## XP_003129051.1 (electron transfer flavoprotein-ubiquinone oxidoreductase, mitochondrial isoform X1) in Sus scrofa

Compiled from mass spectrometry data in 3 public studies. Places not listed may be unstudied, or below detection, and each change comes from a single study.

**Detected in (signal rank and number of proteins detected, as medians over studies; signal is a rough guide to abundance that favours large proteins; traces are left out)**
* heart [#170 of 1300 (2 studies, 140 to 200)]
* skeletal muscle (thigh) [#310 of 1700 (1 study)]
* skeletal muscle (upper arm) [#320 of 1600 (1 study)]
* skeletal muscle [#480 of 1800 (2 studies, 300 to 660)]
* triceps brachii muscle [#480 of 950 (1 study)]
* biceps femoris muscle [#570 of 910 (1 study)]
* muscle satellite cells [#1100 of 2700 (1 study)]

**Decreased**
* DMD exon 52 deletion vs wild type, younger than 1 week [skeletal muscle of domestic pigs]: 1.7x (n=4)